**Wild-type Staphylococcus aureus NCTC 8325 whole-cell proteome in B medium with DMSO (rows 1–395 of 1582)**

This material is lysed wild-type Staphylococcus aureus NCTC 8325, grown 5 h in B medium and then kept at high cell density with DMSO vehicle for 1.5 h. Protein levels were measured by label-free mass spectrometry. The cells serve as the parental comparison for an isolate selected for reduced sorafenib susceptibility.

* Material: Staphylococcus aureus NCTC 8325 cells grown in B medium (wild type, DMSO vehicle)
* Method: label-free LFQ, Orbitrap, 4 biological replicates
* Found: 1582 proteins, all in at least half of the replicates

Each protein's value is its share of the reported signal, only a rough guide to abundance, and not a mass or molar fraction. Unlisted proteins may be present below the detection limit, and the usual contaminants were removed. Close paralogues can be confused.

| Rank | Symbol | Protein | Amount (%) |
| --- | --- | --- | --- |
| 1 | pflB | Formate acetyltransferase | 4 |
| 2 | tuf | Elongation factor Tu | 3.4 |
| 3 | fusA | Elongation factor G | 2 |
| 4 | SAOUHSC_01490 | DNA-binding protein HU, putative | 1.6 |
| 5 | fda | Fructose-bisphosphate aldolase class 1 | 1.2 |
| 6 | rocA | 1-pyrroline-5-carboxylate dehydrogenase | 1.1 |
| 7 | eno | Enolase | 1 |
| 8 | rplE | Large ribosomal subunit protein uL5 | 0.98 |
| 9 | sucC | Succinate--CoA ligase [ADP-forming] subunit beta | 0.97 |
| 10 | ldh2 | L-lactate dehydrogenase 2 | 0.91 |
| 11 | SAOUHSC_01043 | Dihydrolipoyl dehydrogenase | 0.88 |
| 12 | trxA | Thioredoxin | 0.83 |
| 13 | rpoB | DNA-directed RNA polymerase subunit beta | 0.76 |
| 14 | tig | Trigger factor | 0.74 |
| 15 | SAOUHSC_01041 | Pyruvate dehydrogenase E1 component subunit beta | 0.73 |
| 16 | SAOUHSC_01977 | UPF0342 protein SAOUHSC_01977 | 0.73 |
| 17 | atpD | ATP synthase subunit beta | 0.72 |
| 18 | mqo | Probable malate:quinone oxidoreductase | 0.67 |
| 19 | rplL | Large ribosomal subunit protein bL12 | 0.67 |
| 20 | SAOUHSC_00795 | Glyceraldehyde-3-phosphate dehydrogenase | 0.67 |
| 21 | SAOUHSC_02366 | Fructose-bisphosphate aldolase | 0.65 |
| 22 | rpsC | Small ribosomal subunit protein uS3 | 0.63 |
| 23 | rpoC | DNA-directed RNA polymerase subunit beta' | 0.63 |
| 24 | dnaK | Chaperone protein DnaK | 0.62 |
| 25 | SAOUHSC_00574 | Phosphate acetyltransferase | 0.61 |
| 26 | fhs | Formate--tetrahydrofolate ligase | 0.6 |
| 27 | ackA | Acetate kinase | 0.6 |
| 28 | SAOUHSC_01337 | Transketolase | 0.6 |
| 29 | SAOUHSC_01040 | Pyruvate dehydrogenase E1 component subunit alpha | 0.58 |
| 30 | ldh1 | L-lactate dehydrogenase 1 | 0.58 |
| 31 | adh | Alcohol dehydrogenase | 0.56 |
| 32 | atpA | ATP synthase subunit alpha | 0.55 |
| 33 | ftsZ | Cell division protein FtsZ | 0.55 |
| 34 | ahpC | Alkyl hydroperoxide reductase C | 0.54 |
| 35 | SAOUHSC_01199 | 3-oxoacyl-[acyl-carrier-protein] reductase | 0.54 |
| 36 | rpsE | Small ribosomal subunit protein uS5 | 0.53 |
| 37 | pdp | Pyrimidine-nucleoside phosphorylase | 0.52 |
| 38 | SAOUHSC_01042 | Dihydrolipoamide acetyltransferase component of pyruvate dehydrogenase complex | 0.51 |
| 39 | qoxA | Probable quinol oxidase subunit 2 | 0.51 |
| 40 | glpK | Glycerol kinase | 0.51 |
| 41 | aldA | Putative aldehyde dehydrogenase AldA | 0.5 |
| 42 | SAOUHSC_01218 | Succinyl-CoA ligase | 0.5 |
| 43 | atl | Bifunctional autolysin | 0.49 |
| 44 | rplA | Large ribosomal subunit protein uL1 | 0.48 |
| 45 | rpsH | Small ribosomal subunit protein uS8 | 0.47 |
| 46 | rplU | Large ribosomal subunit protein bL21 | 0.47 |
| 47 | SAOUHSC_00895 | Glutamate dehydrogenase | 0.47 |
| 48 | pgi | Glucose-6-phosphate isomerase | 0.45 |
| 49 | SAOUHSC_00488 | Cysteine synthase | 0.45 |
| 50 | pyk | Pyruvate kinase | 0.45 |
| 51 | SAOUHSC_01347 | Aconitate hydratase | 0.45 |
| 52 | rocD | Ornithine aminotransferase | 0.45 |
| 53 | SAOUHSC_01064 | Pyruvate carboxylase | 0.44 |
| 54 | rplF | Large ribosomal subunit protein uL6 | 0.43 |
| 55 | glpD | Aerobic glycerol-3-phosphate dehydrogenase | 0.43 |
| 56 | guaB | Inosine-5'-monophosphate dehydrogenase | 0.42 |
| 57 | tsf | Elongation factor Ts | 0.41 |
| 58 | sodA | Superoxide dismutase [Mn] 1 | 0.4 |
| 59 | rplK | Large ribosomal subunit protein uL11 | 0.39 |
| 60 | gatB | Aspartyl/glutamyl-tRNA(Asn/Gln) amidotransferase subunit B | 0.38 |
| 61 | rpsB | Small ribosomal subunit protein uS2 | 0.38 |
| 62 | rplV | Large ribosomal subunit protein uL22 | 0.38 |
| 63 | glmS | Glutamine--fructose-6-phosphate aminotransferase [isomerizing] | 0.37 |
| 64 | SAOUHSC_00532 | Putative pyridoxal phosphate-dependent acyltransferase | 0.36 |
| 65 | groEL | Chaperonin GroEL | 0.36 |
| 66 | rplY | 50S ribosomal protein L25 | 0.36 |
| 67 | pgk | Phosphoglycerate kinase | 0.36 |
| 68 | SAOUHSC_01493 | Small ribosomal subunit protein bS1 | 0.35 |
| 69 | SAOUHSC_01029 | Phosphoenolpyruvate-protein phosphotransferase | 0.35 |
| 70 | SAOUHSC_01287 | Glutamine synthetase | 0.34 |
| 71 | SAOUHSC_00878 | Type II NADH:quinone oxidoreductase | 0.34 |
| 72 | SAOUHSC_00906 | Uncharacterized protein SAOUHSC_00906 | 0.34 |
| 73 | rpsF | Small ribosomal subunit protein bS6 | 0.34 |
| 74 | rplB | Large ribosomal subunit protein uL2 | 0.34 |
| 75 | isaA | Probable transglycosylase IsaA | 0.34 |
| 76 | SAOUHSC_01819 | Putative universal stress protein SAOUHSC_01819 | 0.33 |
| 77 | infB | Translation initiation factor IF-2 | 0.33 |
| 78 | rplJ | Large ribosomal subunit protein uL10 | 0.33 |
| 79 | rpsG | Small ribosomal subunit protein uS7 | 0.33 |
| 80 | ald2 | Alanine dehydrogenase 2 | 0.33 |
| 81 | rplO | Large ribosomal subunit protein uL15 | 0.32 |
| 82 | pckA | Phosphoenolpyruvate carboxykinase (ATP) | 0.32 |
| 83 | SAOUHSC_02577 | Putative 2-hydroxyacid dehydrogenase SAOUHSC_02577 | 0.32 |
| 84 | SAOUHSC_01901 | Transaldolase | 0.32 |
| 85 | floA | Flotillin-like protein FloA | 0.32 |
| 86 | gcvH | Glycine cleavage system H protein | 0.31 |
| 87 | rpmD | Large ribosomal subunit protein uL30 | 0.3 |
| 88 | SAOUHSC_01605 | 6-phosphogluconate dehydrogenase, decarboxylating | 0.29 |
| 89 | SAOUHSC_02425 | UPF0457 protein SAOUHSC_02425 | 0.28 |
| 90 | upp | Uracil phosphoribosyltransferase | 0.28 |
| 91 | rplD | Large ribosomal subunit protein uL4 | 0.28 |
| 92 | ileS | Isoleucine--tRNA ligase | 0.27 |
| 93 | SAOUHSC_00951 | Putative phosphoesterase SAOUHSC_00951 | 0.27 |
| 94 | acpP | Acyl carrier protein | 0.26 |
| 95 | rpsI | Small ribosomal subunit protein uS9 | 0.25 |
| 96 | codY | Global transcriptional regulator CodY | 0.25 |
| 97 | gatA | Glutamyl-tRNA(Gln) amidotransferase subunit A | 0.25 |
| 98 | ftnA | Bacterial non-heme ferritin | 0.24 |
| 99 | folD | Bifunctional protein FolD | 0.24 |
| 100 | SAOUHSC_02933 | Betaine-aldehyde dehydrogenase | 0.24 |
| 101 | ppaC | Probable manganese-dependent inorganic pyrophosphatase | 0.24 |
| 102 | tdcB | L-threonine dehydratase catabolic TdcB | 0.24 |
| 103 | ssaA2 | Staphylococcal secretory antigen ssaA2 | 0.24 |
| 104 | gltX | Glutamate--tRNA ligase | 0.23 |
| 105 | SAOUHSC_00535 | Uncharacterized epimerase/dehydratase SAOUHSC_00535 | 0.23 |
| 106 | SAOUHSC_00536 | Branched-chain-amino-acid aminotransferase | 0.23 |
| 107 | asnS | Asparagine--tRNA ligase | 0.23 |
| 108 | SAOUHSC_01850 | Catabolite control protein A | 0.23 |
| 109 | frr | Ribosome-recycling factor | 0.23 |
| 110 | SAOUHSC_00937 | Oligopeptidase F | 0.23 |
| 111 | SAOUHSC_00336 | Probable acetyl-CoA acyltransferase | 0.22 |
| 112 | SAOUHSC_02860 | HMG-CoA synthase, putative | 0.22 |
| 113 | glyQS | Glycine--tRNA ligase | 0.22 |
| 114 | serS | Serine--tRNA ligase | 0.22 |
| 115 | rplC | Large ribosomal subunit protein uL3 | 0.22 |
| 116 | rpsP | Small ribosomal subunit protein bS16 | 0.22 |
| 117 | clpC | ATP-dependent Clp protease ATP-binding subunit ClpC | 0.22 |
| 118 | tpiA | Triosephosphate isomerase | 0.21 |
| 119 | tpx | Probable thiol peroxidase | 0.21 |
| 120 | SAOUHSC_01794 | Glyceraldehyde-3-phosphate dehydrogenase | 0.21 |
| 121 | rpsM | Small ribosomal subunit protein uS13 | 0.21 |
| 122 | menB | 1,4-dihydroxy-2-naphthoyl-CoA synthase | 0.21 |
| 123 | rpoA | DNA-directed RNA polymerase subunit alpha | 0.2 |
| 124 | SAOUHSC_01884 | proline dehydrogenase | 0.2 |
| 125 | efp | Elongation factor P | 0.2 |
| 126 | SAOUHSC_01104 | succinate dehydrogenase | 0.2 |
| 127 | clpP | ATP-dependent Clp protease proteolytic subunit | 0.19 |
| 128 | SAOUHSC_01855 | UPF0478 protein SAOUHSC_01855 | 0.19 |
| 129 | rplW | Large ribosomal subunit protein uL23 | 0.19 |
| 130 | rplM | Large ribosomal subunit protein uL13 | 0.19 |
| 131 | SAOUHSC_01814 | UspA domain-containing protein | 0.19 |
| 132 | odhA | 2-oxoglutarate dehydrogenase E1 component | 0.19 |
| 133 | deoD | Purine nucleoside phosphorylase DeoD-type | 0.18 |
| 134 | tarI | Ribitol-5-phosphate cytidylyltransferase 1 | 0.18 |
| 135 | pnp | Polyribonucleotide nucleotidyltransferase | 0.18 |
| 136 | katA | Catalase | 0.18 |
| 137 | rpsS | Small ribosomal subunit protein uS19 | 0.18 |
| 138 | sbi | Immunoglobulin-binding protein Sbi | 0.18 |
| 139 | gcvT | Aminomethyltransferase | 0.18 |
| 140 | SAOUHSC_00921 | 3-oxoacyl-[acyl-carrier-protein] synthase 2 | 0.18 |
| 141 | SAOUHSC_01198 | Malonyl CoA-acyl carrier protein transacylase | 0.18 |
| 142 | SAOUHSC_00847 | ABC transporter, ATP-binding protein, putative | 0.18 |
| 143 | gcvPA | Probable glycine dehydrogenase (decarboxylating) subunit 1 | 0.18 |
| 144 | pyrG | CTP synthase | 0.17 |
| 145 | SAOUHSC_00204 | nitric oxide dioxygenase | 0.17 |
| 146 | sodM | Superoxide dismutase [Mn/Fe] 2 | 0.17 |
| 147 | thrS | Threonine--tRNA ligase | 0.17 |
| 148 | metG | Methionine--tRNA ligase | 0.17 |
| 149 | hemL1 | Glutamate-1-semialdehyde 2,1-aminomutase 1 | 0.17 |
| 150 | pdxS | Pyridoxal 5'-phosphate synthase subunit PdxS | 0.17 |
| 151 | SAOUHSC_00835 | Arsenate reductase | 0.17 |
| 152 | rpmC | Large ribosomal subunit protein uL29 | 0.17 |
| 153 | gcvPB | Probable glycine dehydrogenase (decarboxylating) subunit 2 | 0.17 |
| 154 | SAOUHSC_01868 | Putative dipeptidase SAOUHSC_01868 | 0.17 |
| 155 | ftsH | ATP-dependent zinc metalloprotease FtsH | 0.17 |
| 156 | glmM | Phosphoglucosamine mutase | 0.16 |
| 157 | SAOUHSC_02820 | ABC transporter domain-containing protein | 0.16 |
| 158 | SAOUHSC_01430 | PTS system glucose-specific EIIA component | 0.16 |
| 159 | SAOUHSC_00002 | DNA polymerase III subunit beta | 0.16 |
| 160 | mgrA | HTH-type transcriptional regulator MgrA | 0.16 |
| 161 | rpsD | Small ribosomal subunit protein uS4 | 0.15 |
| 162 | ezrA | Septation ring formation regulator EzrA | 0.15 |
| 163 | prs | Ribose-phosphate pyrophosphokinase | 0.15 |
| 164 | rplQ | Large ribosomal subunit protein bL17 | 0.15 |
| 165 | ald1 | Alanine dehydrogenase 1 | 0.15 |
| 166 | adk | Adenylate kinase | 0.15 |
| 167 | rpsK | Small ribosomal subunit protein uS11 | 0.15 |
| 168 | qoxB | Probable quinol oxidase subunit 1 | 0.15 |
| 169 | hpf | Ribosome hibernation promotion factor | 0.15 |
| 170 | cshA | DEAD-box ATP-dependent RNA helicase CshA | 0.15 |
| 171 | SAOUHSC_01987 | Glucosamine-6-phosphate isomerase | 0.15 |
| 172 | rplI | Large ribosomal subunit protein bL9 | 0.15 |
| 173 | odhB | Dihydrolipoyllysine-residue succinyltransferase component of 2-oxoglutarate dehydrogenase complex | 0.15 |
| 174 | lysS | Lysine--tRNA ligase | 0.15 |
| 175 | valS | Valine--tRNA ligase | 0.15 |
| 176 | SAOUHSC_01105 | succinate dehydrogenase | 0.14 |
| 177 | SAOUHSC_01801 | Isocitrate dehydrogenase | 0.14 |
| 178 | sarA | Transcriptional regulator SarA | 0.14 |
| 179 | rpmA | Large ribosomal subunit protein bL27 | 0.14 |
| 180 | SAOUHSC_01193 | Uncharacterized protein SAOUHSC_01193 | 0.14 |
| 181 | SAOUHSC_00675 | Probable transcriptional regulatory protein SAOUHSC_00675 | 0.14 |
| 182 | rnj1 | Ribonuclease J 1 | 0.14 |
| 183 | deoB | Phosphopentomutase | 0.14 |
| 184 | argS | Arginine--tRNA ligase | 0.14 |
| 185 | guaA | GMP synthase [glutamine-hydrolyzing] | 0.14 |
| 186 | SAOUHSC_00371 | General stress protein 17M-like domain-containing protein | 0.14 |
| 187 | SAOUHSC_00742 | Ribonucleoside-diphosphate reductase | 0.14 |
| 188 | plsX | Phosphate acyltransferase | 0.14 |
| 189 | SAOUHSC_00834 | Thioredoxin, putative | 0.14 |
| 190 | ftsA | Cell division protein FtsA | 0.13 |
| 191 | rot | HTH-type transcriptional regulator rot | 0.13 |
| 192 | SAOUHSC_00634 | ABC transporter, substrate-binding protein, putative | 0.13 |
| 193 | SAOUHSC_01028 | Phosphocarrier protein HPr | 0.13 |
| 194 | SAOUHSC_00284 | 5'-nucleotidase, lipoprotein e(P4) family | 0.13 |
| 195 | SAOUHSC_02830 | D-lactate dehydrogenase | 0.13 |
| 196 | SAOUHSC_01467 | Penicillin-binding protein 2 | 0.13 |
| 197 | SAOUHSC_00851 | Iron-sulfur cluster assembly SufBD family protein SAOUHSC_00851 | 0.13 |
| 198 | secA1 | Protein translocase subunit SecA 1 | 0.13 |
| 199 | SAOUHSC_01810 | NADP-dependent malic enzyme, putative | 0.13 |
| 200 | esxA | Type VII secretion system extracellular protein A | 0.12 |
| 201 | SAOUHSC_01392 | ABC transporter, ATP-binding protein, putative | 0.12 |
| 202 | rplN | Large ribosomal subunit protein uL14 | 0.12 |
| 203 | gpmI | 2,3-bisphosphoglycerate-independent phosphoglycerate mutase | 0.12 |
| 204 | SAOUHSC_00153 | Alpha-keto-acid decarboxylase | 0.12 |
| 205 | clpB | Chaperone protein ClpB | 0.12 |
| 206 | clpX | ATP-dependent Clp protease ATP-binding subunit ClpX | 0.12 |
| 207 | ddl | D-alanine--D-alanine ligase | 0.12 |
| 208 | deoC | Deoxyribose-phosphate aldolase | 0.12 |
| 209 | hutU | Urocanate hydratase | 0.11 |
| 210 | ychF | Ribosome-binding ATPase YchF | 0.11 |
| 211 | SAOUHSC_02582 | Putative formate dehydrogenase SAOUHSC_02582 | 0.11 |
| 212 | SAOUHSC_02150 | Thioredoxin family protein | 0.11 |
| 213 | leuS | Leucine--tRNA ligase | 0.11 |
| 214 | ndk | Nucleoside diphosphate kinase | 0.11 |
| 215 | alaS | Alanine--tRNA ligase | 0.11 |
| 216 | ahpF | Alkyl hydroperoxide reductase subunit F | 0.11 |
| 217 | SAOUHSC_00891 | Putative peptidyl-prolyl cis-trans isomerase | 0.11 |
| 218 | SAOUHSC_00228 | Glycosyltransferase family 2 protein | 0.11 |
| 219 | fabH | Beta-ketoacyl-[acyl-carrier-protein] synthase III | 0.11 |
| 220 | hemL2 | Glutamate-1-semialdehyde 2,1-aminomutase 2 | 0.1 |
| 221 | SAOUHSC_01797 | DNA polymerase | 0.1 |
| 222 | SAOUHSC_01867 | D-alanine aminotransferase | 0.1 |
| 223 | pfkA | ATP-dependent 6-phosphofructokinase | 0.1 |
| 224 | asp23 | Alkaline shock protein 23 | 0.1 |
| 225 | greA | Transcription elongation factor GreA | 0.1 |
| 226 | SAOUHSC_01362 | Tautomerase | 0.1 |
| 227 | SAOUHSC_01158 | DivIVA domain-containing protein | 0.1 |
| 228 | rpsT | Small ribosomal subunit protein bS20 | 0.099 |
| 229 | rnj2 | Ribonuclease J 2 | 0.099 |
| 230 | SAOUHSC_01626 | Proline dipeptidase, putative | 0.098 |
| 231 | SAOUHSC_00743 | ribonucleoside-diphosphate reductase | 0.098 |
| 232 | SAOUHSC_02430 | ABC transporter periplasmic binding protein, putative | 0.097 |
| 233 | SAOUHSC_02778 | Uncharacterized oxidoreductase SAOUHSC_02778 | 0.097 |
| 234 | rpoE | Probable DNA-directed RNA polymerase subunit delta | 0.097 |
| 235 | tarJ | Ribulose-5-phosphate reductase 1 | 0.096 |
| 236 | fbp | Fructose-1,6-bisphosphatase class 3 | 0.095 |
| 237 | fumC | Fumarate hydratase class II | 0.095 |
| 238 | atpG | ATP synthase gamma chain | 0.094 |
| 239 | recA | Protein RecA | 0.094 |
| 240 | SAOUHSC_02158 | Aminotransferase class I/classII large domain-containing protein | 0.094 |
| 241 | SAOUHSC_01858 | tRNA-binding domain-containing protein | 0.094 |
| 242 | bipA | Large ribosomal subunit assembly factor BipA | 0.093 |
| 243 | SAOUHSC_01815 | UPF0173 metal-dependent hydrolase SAOUHSC_01815 | 0.092 |
| 244 | SAOUHSC_01974 | YhaN AAA domain-containing protein | 0.092 |
| 245 | glyA | Serine hydroxymethyltransferase | 0.091 |
| 246 | SAOUHSC_01433 | DegV family protein | 0.091 |
| 247 | SAOUHSC_02417 | Iron-sulfur cluster carrier protein | 0.09 |
| 248 | femB | Aminoacyltransferase FemB | 0.09 |
| 249 | obg | GTPase Obg | 0.089 |
| 250 | SAOUHSC_00785 | Thioredoxin reductase | 0.089 |
| 251 | traP | Signal transduction protein TRAP | 0.088 |
| 252 | fabI | Enoyl-[acyl-carrier-protein] reductase [NADPH] FabI | 0.088 |
| 253 | SAOUHSC_01438 | Scaffold protein Nfu/NifU N-terminal domain-containing protein | 0.087 |
| 254 | SAOUHSC_01908 | NERD domain-containing protein | 0.087 |
| 255 | SAOUHSC_02423 | Probable uridylyltransferase SAOUHSC_02423 | 0.087 |
| 256 | argF | Ornithine carbamoyltransferase | 0.086 |
| 257 | SAOUHSC_00553 | 3-hexulose-6-phosphate synthase | 0.086 |
| 258 | nagD | Acid sugar phosphatase | 0.084 |
| 259 | rplS | Large ribosomal subunit protein bL19 | 0.084 |
| 260 | rpmE2 | Large ribosomal subunit protein bL31B | 0.084 |
| 261 | SAOUHSC_00369 | DNA-binding protein | 0.084 |
| 262 | SAOUHSC_01646 | Glucokinase | 0.083 |
| 263 | trpS | Tryptophan--tRNA ligase | 0.082 |
| 264 | pyrH | Uridylate kinase | 0.082 |
| 265 | SAOUHSC_00879 | Leucine aminopeptidase 3, chloroplastic | 0.081 |
| 266 | ffh | Signal recognition particle protein | 0.081 |
| 267 | dltA | D-alanine--D-alanyl carrier protein ligase | 0.079 |
| 268 | nusA | Transcription termination/antitermination protein NusA | 0.079 |
| 269 | pheT | Phenylalanine--tRNA ligase beta subunit | 0.079 |
| 270 | proS | Proline--tRNA ligase | 0.079 |
| 271 | hchA | Protein/nucleic acid deglycase HchA | 0.078 |
| 272 | SAOUHSC_02381 | Ferritin/DPS domain-containing protein | 0.078 |
| 273 | SAOUHSC_01846 | Putative long chain fatty acid-CoA ligase VraA | 0.076 |
| 274 | hemB | Delta-aminolevulinic acid dehydratase | 0.076 |
| 275 | SAOUHSC_02297 | S1 RNA binding domain protein | 0.076 |
| 276 | nusG | Transcription termination/antitermination protein NusG | 0.075 |
| 277 | zwf | Glucose-6-phosphate 1-dehydrogenase | 0.075 |
| 278 | SAOUHSC_00562 | pyridoxal kinase | 0.075 |
| 279 | sarR | HTH-type transcriptional regulator SarR | 0.075 |
| 280 | grpE | Protein GrpE | 0.075 |
| 281 | SAOUHSC_02681 | nitrate reductase (quinone) | 0.074 |
| 282 | betA | Oxygen-dependent choline dehydrogenase | 0.073 |
| 283 | gyrA | DNA gyrase subunit A | 0.072 |
| 284 | SAOUHSC_00655 | DhaK domain-containing protein | 0.072 |
| 285 | metK | S-adenosylmethionine synthase | 0.071 |
| 286 | SAOUHSC_02409 | Arginase | 0.071 |
| 287 | sdrD | Serine-aspartate repeat-containing protein D | 0.07 |
| 288 | nadE | NH(3)-dependent NAD(+) synthetase | 0.069 |
| 289 | SAOUHSC_02363 | Putative aldehyde dehydrogenase | 0.069 |
| 290 | SAOUHSC_00196 | enoyl-CoA hydratase | 0.069 |
| 291 | SAOUHSC_00848 | Fe-S cluster assembly protein SufD | 0.069 |
| 292 | SAOUHSC_00656 | phosphoenolpyruvate--glycerone phosphotransferase | 0.069 |
| 293 | infA | Translation initiation factor IF-1 | 0.069 |
| 294 | SAOUHSC_02844 | Alpha/beta hydrolase fold-3 domain-containing protein | 0.069 |
| 295 | SAOUHSC_02554 | Fe/B12 periplasmic-binding domain-containing protein | 0.068 |
| 296 | SAOUHSC_00086 | Diacetyl reductase [(S)-acetoin forming] | 0.068 |
| 297 | cntA | Metal-staphylopine-binding protein CntA | 0.068 |
| 298 | SAOUHSC_00405 | Uncharacterized lipoprotein SAOUHSC_00405 | 0.068 |
| 299 | SAOUHSC_02929 | Putative long chain fatty acid-CoA ligase VraA | 0.067 |
| 300 | dltC | D-alanyl carrier protein | 0.067 |
| 301 | SAOUHSC_00467 | Pur operon repressor | 0.067 |
| 302 | rpsR | Small ribosomal subunit protein bS18 | 0.067 |
| 303 | SAOUHSC_01854 | Maebl | 0.067 |
| 304 | luxS | S-ribosylhomocysteine lyase | 0.066 |
| 305 | SAOUHSC_00717 | DM13 domain-containing protein | 0.066 |
| 306 | atpF | ATP synthase subunit b | 0.066 |
| 307 | cysS | Cysteine--tRNA ligase | 0.066 |
| 308 | SAOUHSC_01838 | Serine protease HtrA-like | 0.065 |
| 309 | rplR | Large ribosomal subunit protein uL18 | 0.065 |
| 310 | SAOUHSC_01860 | Thioredoxin domain-containing protein | 0.065 |
| 311 | SAOUHSC_02243 | Uncharacterized leukocidin-like protein 2 | 0.065 |
| 312 | ptsG | PTS system glucose-specific EIICBA component | 0.064 |
| 313 | rpsL | Small ribosomal subunit protein uS12 | 0.063 |
| 314 | aspS | Aspartate--tRNA ligase | 0.063 |
| 315 | psuG | Pseudouridine-5'-phosphate glycosidase | 0.063 |
| 316 | dltD | Protein DltD | 0.063 |
| 317 | SAOUHSC_02699 | Amino acid ABC transporter substrate-binding protein | 0.063 |
| 318 | def | Peptide deformylase | 0.063 |
| 319 | atpH | ATP synthase subunit delta | 0.063 |
| 320 | SAOUHSC_02161 | MHC class II analog protein | 0.062 |
| 321 | prsA | Foldase protein PrsA | 0.061 |
| 322 | SAOUHSC_00113 | Aldehyde-alcohol dehydrogenase | 0.061 |
| 323 | chdC | Coproheme decarboxylase | 0.061 |
| 324 | SAOUHSC_01180 | Lipoprotein | 0.061 |
| 325 | sle1 | N-acetylmuramoyl-L-alanine amidase sle1 | 0.06 |
| 326 | SAOUHSC_01192 | Uncharacterized protein | 0.06 |
| 327 | isaB | Immunodominant staphylococcal antigen B | 0.06 |
| 328 | lepA | Elongation factor 4 | 0.06 |
| 329 | prfA | Peptide chain release factor 1 | 0.06 |
| 330 | cdr | Coenzyme A disulfide reductase | 0.059 |
| 331 | tyrS | Tyrosine--tRNA ligase | 0.059 |
| 332 | SAOUHSC_02218 | Conserved hypothetical phage protein | 0.058 |
| 333 | SAOUHSC_02650 | Uncharacterized lipoprotein SAOUHSC_02650 | 0.058 |
| 334 | rsbW | Serine-protein kinase RsbW | 0.058 |
| 335 | carB | Carbamoyl phosphate synthase large chain | 0.057 |
| 336 | gpsB | Cell cycle protein GpsB | 0.056 |
| 337 | rplP | Large ribosomal subunit protein uL16 | 0.056 |
| 338 | SAOUHSC_01968 | HIT domain-containing protein | 0.056 |
| 339 | SAOUHSC_02549 | Molybdenum ABC transporter, periplasmic molybdate-binding protein | 0.056 |
| 340 | SAOUHSC_00437 | Uncharacterized protein | 0.055 |
| 341 | hutI | Imidazolonepropionase | 0.055 |
| 342 | tarL | Teichoic acid ribitol-phosphate polymerase TarL | 0.055 |
| 343 | SAOUHSC_00875 | Type II NADH:quinone oxidoreductase | 0.054 |
| 344 | murA | UDP-N-acetylglucosamine 1-carboxyvinyltransferase | 0.054 |
| 345 | cspA | Cold shock protein CspA | 0.054 |
| 346 | SAOUHSC_01837 | 1-acyl-sn-glycerol-3-phosphate acyltransferases domain protein | 0.054 |
| 347 | murG | UDP-N-acetylglucosamine--N-acetylmuramyl-(pentapeptide) pyrophosphoryl-undecaprenol N-acetylglucosamine transferase | 0.054 |
| 348 | sigA | RNA polymerase sigma factor SigA | 0.053 |
| 349 | SAOUHSC_01275 | Aquaporin family protein | 0.053 |
| 350 | hslU | ATP-dependent protease ATPase subunit HslU | 0.053 |
| 351 | rpsQ | Small ribosomal subunit protein uS17 | 0.053 |
| 352 | SAOUHSC_02613 | MOSC domain-containing protein | 0.052 |
| 353 | clpL | ATP-dependent Clp protease ATP-binding subunit ClpL | 0.052 |
| 354 | SAOUHSC_00253 | Uncharacterized protein | 0.052 |
| 355 | SAOUHSC_01054 | UPF0637 protein SAOUHSC_01054 | 0.052 |
| 356 | rho | Transcription termination factor Rho | 0.052 |
| 357 | cgoX | Coproporphyrinogen III oxidase | 0.051 |
| 358 | purB | Adenylosuccinate lyase | 0.051 |
| 359 | SAOUHSC_00197 | Glutaryl-CoA dehydrogenase | 0.051 |
| 360 | gyrB | DNA gyrase subunit B | 0.051 |
| 361 | SAOUHSC_02859 | 3-hydroxy-3-methylglutaryl coenzyme A reductase | 0.051 |
| 362 | infC | Translation initiation factor IF-3 | 0.051 |
| 363 | SAOUHSC_01999 | thioredoxin-dependent peroxiredoxin | 0.051 |
| 364 | SAOUHSC_01852 | Chorismate mutase domain-containing protein | 0.05 |
| 365 | SAOUHSC_00074 | Periplasmic binding protein, putative | 0.05 |
| 366 | femX | Lipid II:glycine glycyltransferase | 0.05 |
| 367 | SAOUHSC_01436 | Bacilliredoxin SAOUHSC_01436 | 0.05 |
| 368 | SAOUHSC_02542 | Molybdopterin molybdenumtransferase | 0.049 |
| 369 | SAOUHSC_00963 | Lipoate--protein ligase | 0.049 |
| 370 | hemE | Uroporphyrinogen decarboxylase | 0.049 |
| 371 | purA | Adenylosuccinate synthetase | 0.048 |
| 372 | essG | Type VII secretion system protein EsaG | 0.048 |
| 373 | SAOUHSC_01594 | NADP-dependent oxidoreductase domain-containing protein | 0.047 |
| 374 | rpoZ | DNA-directed RNA polymerase subunit omega | 0.047 |
| 375 | msrB | Peptide methionine sulfoxide reductase MsrB | 0.046 |
| 376 | SAOUHSC_00849 | Cysteine desulfurase | 0.046 |
| 377 | fmt | Methionyl-tRNA formyltransferase | 0.045 |
| 378 | SAOUHSC_00067 | L-lactate permease | 0.045 |
| 379 | panB | 3-methyl-2-oxobutanoate hydroxymethyltransferase | 0.045 |
| 380 | ebpS | Elastin-binding protein EbpS | 0.045 |
| 381 | gpsA | Glycerol-3-phosphate dehydrogenase [NAD(P)+] | 0.045 |
| 382 | tgt | Queuine tRNA-ribosyltransferase | 0.044 |
| 383 | gtaB | UTP--glucose-1-phosphate uridylyltransferase | 0.044 |
| 384 | tarI' | Ribitol-5-phosphate cytidylyltransferase 2 | 0.044 |
| 385 | SAOUHSC_01145 | Penicillin-binding protein 1 | 0.044 |
| 386 | scdA | Iron-sulfur cluster repair protein ScdA | 0.044 |
| 387 | hslO | 33 kDa chaperonin | 0.044 |
| 388 | purH | Bifunctional purine biosynthesis protein PurH | 0.043 |
| 389 | murD | UDP-N-acetylmuramoylalanine--D-glutamate ligase | 0.043 |
| 390 | SAOUHSC_01907 | NADP-dependent oxidoreductase domain-containing protein | 0.043 |
| 391 | SAOUHSC_02133 | Nicotinate phosphoribosyltransferase | 0.043 |
| 392 | cpfC | Coproporphyrin III ferrochelatase | 0.043 |
| 393 | nfo | Probable endonuclease 4 | 0.042 |
| 394 | SAOUHSC_01415 | VOC domain-containing protein | 0.042 |
| 395 | ligA | DNA ligase | 0.042 |

Abundant proteins include the translation machinery, the DNA-binding protein HU, glycolytic enzymes and fermentation enzymes such as formate acetyltransferase and lactate dehydrogenases. Thioredoxin and the peroxidase AhpC rank high as well.